## Small polar metabolites of whole human breast milk, reversed-phase LC-MS, positive ion mode

Mothers came in fasting in the morning and pumped breast milk, which was frozen without further processing. The work belongs to a project on how breast milk shapes the infant gut microbiome and might protect against childhood obesity. Positive-mode reversed-phase LC-MS mainly detects small polar, nitrogen-containing metabolites such as amino acids, choline compounds and acylcarnitines.

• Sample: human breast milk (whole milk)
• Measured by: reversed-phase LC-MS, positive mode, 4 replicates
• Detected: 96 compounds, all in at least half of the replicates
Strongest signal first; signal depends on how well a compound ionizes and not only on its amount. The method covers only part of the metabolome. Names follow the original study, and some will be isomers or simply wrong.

| rank | molecule | detected in |
| --- | --- | --- |
| 1 | Phosphocholine | 4/4 |
| 2 | Carnitine | 4/4 |
| 3 | Glycerophosphocholine | 4/4 |
| 4 | Creatine | 4/4 |
| 5 | Choline | 4/4 |
| 6 | Creatinine | 4/4 |
| 7 | Disaccharide | 4/4 |
| 8 | Pantothenic acid | 4/4 |
| 9 | Leucine | 4/4 |
| 10 | Phenylalanine | 4/4 |
| 11 | Isobutyrylcarnitine | 4/4 |
| 12 | Betaine | 4/4 |
| 13 | Uric acid | 4/4 |
| 14 | Glutamine | 4/4 |
| 15 | Glucosamine or Mannosamine | 4/4 |
| 16 | CAR 3:0 | 4/4 |
| 17 | Proline | 4/4 |
| 18 | Hexose | 4/4 |
| 19 | Arginine | 4/4 |
| 20 | Nicotinamide mononucleotide | 4/4 |
| 21 | Isoleucine | 4/4 |
| 22 | Histidine | 4/4 |
| 23 | Spermidine | 4/4 |
| 24 | Hippuric acid | 4/4 |
| 25 | Tryptophan | 4/4 |
| 26 | Methionine | 4/4 |
| 27 | Isocytosine | 4/4 |
| 28 | Lactic acid | 4/4 |
| 29 | Trigonelline | 4/4 |
| 30 | Pyridoxal | 4/4 |
| 31 | Cytidine | 4/4 |
| 32 | Pyroglutamic acid | 4/4 |
| 33 | Nicotinamide | 4/4 |
| 34 | Methylhistidine | 4/4 |
| 35 | Urocanic acid | 4/4 |
| 36 | Deoxycarnitine | 4/4 |
| 37 | 2-Aminoadipic acid or N-Methylglutamic acid | 4/4 |
| 38 | Alanine or Sarcosine | 4/4 |
| 39 | N1-Methyl-4-pyridone-5-carboxamide | 4/4 |
| 40 | Pipecolic acid | 4/4 |
| 41 | Threonine or Homoserine | 4/4 |
| 42 | Taurine | 4/4 |
| 43 | N-alpha-Acetyllysine | 4/4 |
| 44 | Stachydrine | 4/4 |
| 45 | Spermine | 4/4 |
| 46 | CMP | 4/4 |
| 47 | Guanine | 4/4 |
| 48 | GABA | 4/4 |
| 49 | Citrulline | 4/4 |
| 50 | Lysine | 4/4 |
| 51 | Isovalerylcarnitine | 4/4 |
| 52 | Uridine | 4/4 |
| 53 | Aspartic acid | 4/4 |
| 54 | 5-Aminolevulinic acid | 4/4 |
| 55 | Serine | 4/4 |
| 56 | N1-Methyl-2-pyridone-5-carboxamide | 4/4 |
| 57 | Phosphate | 4/4 |
| 58 | Glutathione disulfide | 4/4 |
| 59 | Kynurenine | 4/4 |
| 60 | Kynurenic acid | 4/4 |
| 61 | Cytosine | 4/4 |
| 62 | CAR 5:0;OH | 4/4 |
| 63 | Glycine | 4/4 |
| 64 | Cystine | 4/4 |
| 65 | Ergothioneine | 4/4 |
| 66 | Ornithine | 4/4 |
| 67 | Dihydrouracil | 4/4 |
| 68 | Quinic acid | 4/4 |
| 69 | Hydroxyhippuric acid | 4/4 |
| 70 | Adenine | 4/4 |
| 71 | CAR 8:0 | 4/4 |
| 72 | 2-Oxoglutaric acid | 4/4 |
| 73 | 3'-CMP | 4/4 |
| 74 | Xanthurenic acid | 4/4 |
| 75 | N-Acetylarginine | 4/4 |
| 76 | Quinolinic acid | 4/4 |
| 77 | 4-Guanidinobutanoic acid | 4/4 |
| 78 | Nicotinamide N-oxide | 4/4 |
| 79 | Leucylproline | 4/4 |
| 80 | LL-2,6-Diaminopimelic acid | 4/4 |
| 81 | N-Acetylaspartic acid | 4/4 |
| 82 | LPE 18:1 | 3/4 |
| 83 | 2-Hydroxyglutaric acid | 4/4 |
| 84 | Cyclic ADP-ribose | 4/4 |
| 85 | 3-Hydroxykynurenine | 4/4 |
| 86 | 3-Ureidopropionic acid | 4/4 |
| 87 | N-Formyl-5-hydroxykynurenamine | 4/4 |
| 88 | LPE 18:0 | 4/4 |
| 89 | LPC 18:2 | 4/4 |
| 90 | Anthranilic acid | 4/4 |
| 91 | LPE 22:6 | 4/4 |
| 92 | 5-Hydroxytryptophan | 4/4 |
| 93 | Cystathionine | 3/4 |
| 94 | Glycocholic acid | 3/4 |
| 95 | Glycochenodeoxycholic acid | 2/4 |
| 96 | Glycodeoxycholic acid | 2/4 |

Choline compounds lead the list: phosphocholine, glycerophosphocholine and free choline are the main water-soluble forms of choline in human milk. Carnitine and creatine also rank near the top. Lactose shows up only as a generic disaccharide and ionizes poorly in this mode, so its place here understates how much is in milk.